**11-HDoHE**

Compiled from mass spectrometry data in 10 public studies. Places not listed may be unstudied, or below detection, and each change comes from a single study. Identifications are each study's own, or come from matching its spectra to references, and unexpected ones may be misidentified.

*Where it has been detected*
  blood plasma (Homo sapiens): 2 studies
  feces (Homo sapiens): 2 studies
  liver (Homo sapiens): 1 study
  heart (Mus musculus): 1 study
  lung (Mus musculus): 1 study
  blood plasma (Mus musculus): 1 study
  colon (Rattus norvegicus): 1 study
  blood plasma (Rattus norvegicus): 1 study

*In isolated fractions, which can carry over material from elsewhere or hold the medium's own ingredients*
  platelets, platelet releasate (Homo sapiens): 1 study

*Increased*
  low-dose TP-252 vs control diet — blood plasma of male F344 Pirc rats — 1.9-fold (n=7)
  1 µM ionomycin (15 min) vs DMSO vehicle control — releasate supernatant of size-exclusion-purified human blood platelets — 6.1-fold (n=24)

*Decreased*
  age 24 months vs birth — feces of infants and young children — 4.8-fold (n=40)